## PLCXc domain-containing protein (VIT_03s0038g02090) in Vitis vinifera

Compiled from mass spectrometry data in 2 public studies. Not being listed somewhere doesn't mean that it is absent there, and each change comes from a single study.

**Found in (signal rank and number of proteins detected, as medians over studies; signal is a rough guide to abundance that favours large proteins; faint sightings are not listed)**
• leaf petiole (Vitis vinifera with Grapevine red blotch virus) [no. 2400 of 4000 (1 study)]

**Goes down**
• veraison vs pre-veraison, in berry mesocarp of Niagara Rosada grapevine: 1.8-fold (n=3)
• post-veraison vs pre-veraison, in berry mesocarp of Niagara Rosada grapevine: 3-fold (n=3)
• post-veraison vs veraison, in berry mesocarp of Niagara Rosada grapevine: 1.6-fold (n=3)